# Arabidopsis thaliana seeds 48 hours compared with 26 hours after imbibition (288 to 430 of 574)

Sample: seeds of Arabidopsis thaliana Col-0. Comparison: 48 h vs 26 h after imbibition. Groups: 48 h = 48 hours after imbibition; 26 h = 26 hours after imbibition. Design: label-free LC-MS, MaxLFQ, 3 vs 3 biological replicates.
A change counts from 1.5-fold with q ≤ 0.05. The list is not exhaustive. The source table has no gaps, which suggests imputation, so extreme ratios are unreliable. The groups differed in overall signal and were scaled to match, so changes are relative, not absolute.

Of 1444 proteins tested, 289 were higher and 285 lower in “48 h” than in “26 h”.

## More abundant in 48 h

| Gene | Protein id | Protein | Factor | Replicates agreeing | q |
| --- | --- | --- | --- | --- | --- |
| YCF54 | Q9LVM3 | Protein YCF54, chloroplastic | 3.9× | 3/3 | 0.02 |
| CPX1 | Q9LR75 | Coproporphyrinogen-III oxidase 1, chloroplastic | 3.9× | 3/3 | 0.0005 |
| HISN8 | Q9C5U8 | Histidinol dehydrogenase, chloroplastic | 3.8× | 3/3 | 0.001 |
| RPS21B | Q9M337 | Small ribosomal subunit protein eS21z | 3.8× | 3/3 | 0.05 |
| RPL32B | Q9FHG2 | Large ribosomal subunit protein eL32y | 3.7× | 3/3 | 0.004 |
| AT3G09440 | A0A178VI76 | Heat shock 70 kDa protein 3 | 3.7× | 3/3 | 0.003 |
| PGD3 | Q9FFR3 | 6-phosphogluconate dehydrogenase, decarboxylating 3, chloroplastic | 3.7× | 3/3 | 0.005 |
| GLO2 | Q9LRS0 | Glycolate oxidase 2 | 3.7× | 3/3 | 3e-05 |
| OVA6 | Q9FYR6 | Proline--tRNA ligase, chloroplastic/mitochondrial | 3.6× | 3/3 | 0.003 |
| HOP1 | Q9LNB6 | Hsp70-Hsp90 organizing protein 1 | 3.6× | 3/3 | 0.02 |
| VTE4 | Q9ZSK1 | Tocopherol O-methyltransferase, chloroplastic | 3.5× | 3/3 | 0.03 |
| RPS10B | Q9FFS8 | Small ribosomal subunit protein eS10y | 3.5× | 3/3 | 0.003 |
| At5g13850 | Q6ICZ8 | Nascent polypeptide-associated complex subunit alpha-like protein 3 | 3.5× | 3/3 | 0.004 |
| ACX4 | Q96329 | Acyl-coenzyme A oxidase 4, peroxisomal | 3.5× | 3/3 | 0.006 |
| CPN60A1 | P21238 | Chaperonin 60 subunit alpha 1, chloroplastic | 3.4× | 3/3 | 4e-06 |
| AT2G21870 | F4III4 | Probable ATP synthase 24 kDa subunit, mitochondrial | 3.4× | 3/3 | 0.03 |
| PIN1 | Q9SL42 | Peptidyl-prolyl cis-trans isomerase Pin1 | 3.4× | 3/3 | 0.01 |
| RGGC | Q9LVT8 | RGG repeats nuclear RNA binding protein C | 3.4× | 3/3 | 0.0001 |
| AT3G52880 | F4J849 | Probable monodehydroascorbate reductase, cytoplasmic isoform 3 | 3.3× | 3/3 | 0.02 |
| ICL | P28297 | Isocitrate lyase | 3.3× | 3/3 | 2e-06 |
| At1g62780 | Q8VY70 | Dimethylallyl, adenosine tRNA methylthiotransferase | 3.3× | 3/3 | 0.02 |
| RPL5 | O04603 | Large ribosomal subunit protein uL5c | 3.3× | 3/3 | 0.002 |
| PIRL9 | Q8VYG9 | Plant intracellular Ras-group-related LRR protein 9 | 3.3× | 3/3 | 0.007 |
| AT3G02560 | A0A178VB48 | 40S ribosomal protein S7-2 | 3.3× | 3/3 | 0.002 |
| HSP70-7 | Q9LTX9 | Heat shock 70 kDa protein 7, chloroplastic | 3.2× | 3/3 | 0.003 |
| RBCS-3B | P10798 | Ribulose bisphosphate carboxylase small subunit 3B, chloroplastic | 3.2× | 3/3 | 4e-06 |
| rbcL | O03042 | Ribulose bisphosphate carboxylase large chain | 3.2× | 3/3 | 2e-06 |
| RPL18 | Q9SX68 | Large ribosomal subunit protein uL18c | 3.1× | 3/3 | 0.04 |
| ANN1 | Q9SYT0 | Annexin D1 | 3.1× | 3/3 | 0.01 |
| RPS6A | O48549 | Small ribosomal subunit protein eS6z | 3.1× | 3/3 | 0.0002 |
| RHM1 | Q9SYM5 | Trifunctional UDP-glucose 4,6-dehydratase/UDP-4-keto-6-deoxy-D-glucose 3,5-epimerase/UDP-4-keto-L-rhamnose-reductase RHM1 | 3.1× | 3/3 | 0.02 |
| JAL20 | O80998 | Jacalin-related lectin 20 | 3× | 3/3 | 0.04 |
| NRP1 | Q9CA59 | NAP1-related protein 1 | 3× | 3/3 | 0.005 |
| At2g43770 | O22826 | At2g43770 | 3× | 3/3 | 0.008 |
| CLPR2 | Q9XJ36 | ATP-dependent Clp protease proteolytic subunit-related protein 2, chloroplastic | 3× | 3/3 | 0.03 |
| AT3G44750 | F4J378 | Histone deacetylase HDT1 | 3× | 3/3 | 0.01 |
| MLP423 | Q93VR4 | MLP-like protein 423 | 3× | 3/3 | 0.02 |
| DAP | Q93ZN9 | LL-diaminopimelate aminotransferase, chloroplastic | 2.9× | 3/3 | 0.0003 |
| FSD2 | Q9LU64 | Superoxide dismutase [Fe] 2, chloroplastic | 2.9× | 3/3 | 0.02 |
| At1g14810 | Q8VYI4 | aspartate-semialdehyde dehydrogenase | 2.9× | 3/3 | 0.007 |
| UMK3 | O04905 | UMP-CMP kinase 3 | 2.9× | 3/3 | 0.003 |
| ML3 | Q9FF98 | MD-2-related lipid-recognition protein 3 | 2.9× | 3/3 | 0.01 |
| SUMO1 | P55852 | Small ubiquitin-related modifier 1 | 2.9× | 3/3 | 0.01 |
| PROC1 | P54904 | Pyrroline-5-carboxylate reductase | 2.9× | 3/3 | 0.05 |
| RFC3 | Q948R9 | Protein REGULATOR OF FATTY ACID COMPOSITION 3, chloroplastic | 2.9× | 3/3 | 0.005 |
| RPS21C | Q3E902 | Small ribosomal subunit protein eS21y | 2.8× | 3/3 | 0.0001 |
| psaD1 | Q9S7H1 | Photosystem I reaction center subunit II-1, chloroplastic | 2.8× | 3/3 | 0.005 |
| PDX11 | O80448 | Pyridoxal 5'-phosphate synthase subunit PDX1.1 | 2.8× | 3/3 | 8e-06 |
| AT2G19480 | F4ISI7 | Nucleosome assembly protein 1 | 2.8× | 3/3 | 9e-05 |
| NUCL1 | Q9FVQ1 | Nucleolin 1 | 2.8× | 3/3 | 0.02 |
| CPN60B1 | P21240 | Chaperonin 60 subunit beta 1, chloroplastic | 2.8× | 3/3 | 3e-05 |
| PSAE1 | Q9S831 | Photosystem I reaction center subunit IV A, chloroplastic | 2.7× | 3/3 | 0.009 |
| RPL36B | Q9M352 | Large ribosomal subunit protein eL36y | 2.7× | 3/3 | 0.005 |
| WHY3 | Q66GR6 | Single-stranded DNA-binding protein WHY3, chloroplastic | 2.7× | 3/3 | 0.03 |
| PDIL1-3 | Q8VX13 | Protein disulfide isomerase-like 1-3 | 2.6× | 3/3 | 0.04 |
| ADF1 | Q39250 | Actin-depolymerizing factor 1 | 2.6× | 3/3 | 0.01 |
| RBP45B | Q9SAB3 | Polyadenylate-binding protein RBP45B | 2.6× | 3/3 | 0.01 |
| FQR1 | Q9LSQ5 | NAD(P)H dehydrogenase (quinone) FQR1 | 2.6× | 3/3 | 0.01 |
| GSA1 | P42799 | Glutamate-1-semialdehyde 2,1-aminomutase 1, chloroplastic | 2.6× | 3/3 | 0.04 |
| CPN20 | O65282 | 20 kDa chaperonin, chloroplastic | 2.6× | 3/3 | 2e-05 |
| PER57 | Q43729 | Peroxidase 57 | 2.6× | 3/3 | 0.02 |
| NDPK2 | O64903 | Nucleoside diphosphate kinase II, chloroplastic | 2.6× | 3/3 | 0.004 |
| BXL1 | Q9FGY1 | Beta-D-xylosidase 1 | 2.6× | 3/3 | 0.05 |
| VHA-E1 | Q39258 | V-type proton ATPase subunit E1 | 2.6× | 3/3 | 0.001 |
| SG1 | Q9LS48 | protein SLOW GREEN 1, chloroplastic | 2.5× | 3/3 | 0.05 |
| AT4G39200 | B3H4B6 | 40S ribosomal protein S25-4 | 2.5× | 3/3 | 0.002 |
| PFP-BETA1 | Q8W4M5 | Pyrophosphate--fructose 6-phosphate 1-phosphotransferase subunit beta 1 | 2.5× | 3/3 | 0.02 |
| At3g46030 | Q9LZT0 | Histone H2B.7 | 2.5× | 3/3 | 0.0002 |
| ACX3 | P0CZ23 | Acyl-coenzyme A oxidase 3, peroxisomal | 2.4× | 3/3 | 3e-05 |
| At3g12260 | Q9LHI0 | NADH dehydrogenase [ubiquinone] 1 alpha subcomplex subunit 6 | 2.4× | 3/3 | 0.02 |
| rps4 | P56799 | Small ribosomal subunit protein uS4c | 2.4× | 3/3 | 0.03 |

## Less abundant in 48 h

| Gene | Accession | Protein | Factor | Replicates agreeing | q |
| --- | --- | --- | --- | --- | --- |
| HSP70-4 | Q9LHA8 | Heat shock 70 kDa protein 4 | 2.3× | 3/3 | 1e-05 |
| At3g53040 | Q9LF88 | Late embryogenesis abundant protein At3g53040 | 2.3× | 3/3 | 6e-06 |
| At2g22230 | Q9SIE3 | 3-hydroxyacyl-[acyl-carrier-protein] dehydratase | 2.3× | 3/3 | 0.0009 |
| FLR1 | Q9LH52 | Leucine-rich repeat protein FLOR 1 | 2.3× | 3/3 | 0.0004 |
| AT3G51880 | F4J5M5 | High mobility group B protein 1 | 2.3× | 3/3 | 3e-05 |
| CRA1 | P15455 | 12S seed storage protein CRA1 | 2.3× | 3/3 | 2e-06 |
| At1g04420 | Q8VZ23 | NAD(P)-linked oxidoreductase superfamily protein | 2.3× | 3/3 | 0.03 |
| BGLU44 | Q9LV33 | Beta-glucosidase 44 | 2.3× | 3/3 | 0.0005 |
| NTRC | O22229 | NADPH-dependent thioredoxin reductase 3 | 2.3× | 3/3 | 0.03 |
| DSI-1VOC | Q9LQP1 | Dessication-induced 1VOC superfamily protein | 2.3× | 3/3 | 7e-06 |
| TIL | Q9FGT8 | Temperature-induced lipocalin-1 | 2.3× | 3/3 | 1e-05 |
| At3g17520 | F4J573 | Late embryogenesis abundant protein (LEA) family protein | 2.3× | 3/3 | 1e-05 |
| AER | Q39172 | NADPH-dependent oxidoreductase 2-alkenal reductase | 2.3× | 3/3 | 2e-05 |
| ENODL15 | Q9SZ51 | Early nodulin-like protein 15 | 2.3× | 3/3 | 0.05 |
| MLP2 | Q96274 | Major latex homologue type2 | 2.3× | 3/3 | 9e-06 |
| F26G5_50 | Q9LXQ2 | At3g44100 | 2.3× | 3/3 | 5e-05 |
| ALDH12A1 | Q8VZC3 | Delta-1-pyrroline-5-carboxylate dehydrogenase 12A1, mitochondrial | 2.3× | 3/3 | 0.05 |
| ALDH7B4 | Q9SYG7 | Aldehyde dehydrogenase family 7 member B4 | 2.2× | 3/3 | 0.0002 |
| AGT2 | Q940M2 | Alanine--glyoxylate aminotransferase 2 homolog 1, mitochondrial | 2.2× | 3/3 | 0.003 |
| CHC2 | Q0WLB5 | Clathrin heavy chain 2 | 2.2× | 3/3 | 0.02 |
| At4g37550 | Q9SZE9 | Acetamidase/Formamidase family protein | 2.2× | 3/3 | 0.001 |
| At4g21020 | Q9SUB2 | Late embryogenesis abundant protein (LEA) family protein | 2.2× | 3/3 | 7e-06 |
| AT2S3 | P15459 | 2S seed storage protein 3 | 2.2× | 3/3 | 1e-05 |
| T19K24.17 | O48588 | Molybdenum cofactor sulfurase family protein | 2.2× | 3/3 | 0.04 |
| GSTF3 | Q9SLM6 | Glutathione S-transferase F3 | 2.2× | 3/3 | 0.002 |
| GLX1 | O65398 | Lactoylglutathione lyase GLX1 | 2.2× | 3/3 | 2e-05 |
| CEQORH | Q9SV68 | Chloroplast envelope quinone oxidoreductase homolog | 2.2× | 3/3 | 3e-05 |
| RGP5 | Q9FFD2 | Probable UDP-arabinopyranose mutase 5 | 2.2× | 3/3 | 0.009 |
| CLPP2 | Q9FN42 | ATP-dependent Clp protease proteolytic subunit 2, mitochondrial | 2.2× | 3/3 | 0.02 |
| ADH2 | Q96533 | Alcohol dehydrogenase class-3 | 2.2× | 3/3 | 0.004 |
| At1g24360 | P33207 | 3-oxoacyl-[acyl-carrier-protein] reductase, chloroplastic | 2.1× | 3/3 | 0.0008 |
| ATTI2 | O22866 | Defensin-like protein 193 | 2.1× | 3/3 | 0.0001 |
| STR16 | Q39129 | Thiosulfate sulfurtransferase 16, chloroplastic | 2.1× | 3/3 | 0.007 |
| LEA | Q96261 | Probable dehydrin LEA | 2.1× | 3/3 | 0.002 |
| CRD | Q9ZWA9 | 12S seed storage protein CRD | 2.1× | 3/3 | 2e-06 |
| ASD2 | Q8VZR2 | Alpha-L-arabinofuranosidase 2 | 2.1× | 3/3 | 0.05 |
| CYCLASE1 | Q93V74 | Cyclase-like protein 1 | 2.1× | 3/3 | 0.0006 |
| AGD2 | Q84M96 | Probable aldo-keto reductase 2 | 2.1× | 3/3 | 7e-05 |
| OBAP1A | Q9ZVY7 | Oil body-associated protein 1A | 2.1× | 3/3 | 6e-06 |
| GLN1-5 | Q8GXW5 | Glutamine synthetase cytosolic isozyme 1-5 | 2.1× | 3/3 | 5e-05 |
| At2g45990 | O82790 | AT2G45990 protein | 2.1× | 3/3 | 0.05 |
| ATHA2-1 | Q9C6U3 | Uncharacterized protein T8G24.2 | 2.1× | 3/3 | 0.003 |
| PGLP1A | P0DKC3 | Phosphoglycolate phosphatase 1A, chloroplastic | 2.1× | 3/3 | 0.04 |
| USP | F4J5V2 | Adenine nucleotide alpha hydrolases-like superfamily protein | 2.1× | 3/3 | 8e-05 |
| IBR3 | Q8RWZ3 | Probable acyl-CoA dehydrogenase IBR3 | 2.1× | 3/3 | 0.05 |
| XYL1 | Q9S7Y7 | Alpha-xylosidase 1 | 2.1× | 3/3 | 0.0002 |
| SEH | Q42566 | soluble epoxide hydrolase | 2.1× | 3/3 | 0.004 |
| GRXC1 | Q8L8T2 | Glutaredoxin-C1 | 2× | 3/3 | 8e-05 |
| At2g18540 | F4IQK5 | Vicilin-like seed storage protein At2g18540 | 2× | 3/3 | 0.0001 |
| At4g27450 | Q93V62 | AT4g27450/F27G19_50 | 2× | 3/3 | 0.0002 |
| XERO1 | P25863 | Dehydrin Xero 1 | 2× | 3/3 | 0.0002 |
| At5g10160 | Q9LX13 | 3-hydroxyacyl-[acyl-carrier-protein] dehydratase | 2× | 3/3 | 0.0001 |
| CAT1 | Q96528 | Catalase-1 | 2× | 3/3 | 0.003 |
| OBAP2A | Q941A4 | Oil body-associated protein 2A | 2× | 3/3 | 4e-06 |
| DHAR3 | Q8LE52 | Glutathione S-transferase DHAR3, chloroplastic | 2× | 3/3 | 0.008 |
| At5g66420 | Q94JM0 | AT5g66420/K1F13_7 | 2× | 3/3 | 0.02 |
| HBP1 | Q9SHG8 | At1g17100 | 1.9× | 3/3 | 0.0008 |
| GDH1 | Q43314 | Glutamate dehydrogenase 1 | 1.9× | 3/3 | 5e-05 |
| DRG3 | Q9SVA6 | Developmentally-regulated G-protein 3 | 1.9× | 3/3 | 0.04 |
| ATS3 | B9DGU8 | AT5G07190 protein | 1.9× | 3/3 | 9e-05 |
| At1g47710 | Q9S7T8 | Serpin-ZX | 1.9× | 3/3 | 0.02 |
| T20H2.2 | Q8W456 | Thioredoxin superfamily protein | 1.9× | 3/3 | 0.04 |
| FDH1 | Q9S7E4 | Formate dehydrogenase, chloroplastic/mitochondrial | 1.9× | 3/3 | 2e-05 |
| At3g11930 | F4J8J7 | Adenine nucleotide alpha hydrolases-like superfamily protein | 1.9× | 3/3 | 0.0004 |
| VTE1 | Q94FY7 | Tocopherol cyclase, chloroplastic | 1.9× | 3/3 | 0.0007 |
| EMB2360 | P42770 | Glutathione reductase, chloroplastic | 1.9× | 3/3 | 0.03 |
| GSTU5 | P46421 | Glutathione S-transferase U5 | 1.9× | 3/3 | 0.01 |
| At3g15260 | Q9LDA7 | Probable protein phosphatase 2C 39 | 1.9× | 3/3 | 0.0001 |
| KAS2 | Q9C9P4 | 3-oxoacyl-[acyl-carrier-protein] synthase II, chloroplastic | 1.9× | 3/3 | 0.03 |
| At2g24580 | Q9SJA7 | Probable sarcosine oxidase | 1.9× | 3/3 | 0.03 |
| UVR8 | Q9FN03 | Ultraviolet-B receptor UVR8 | 1.9× | 3/3 | 0.01 |
| FAP1 | Q9M1X2 | Fatty-acid-binding protein 1 | 1.9× | 3/3 | 0.002 |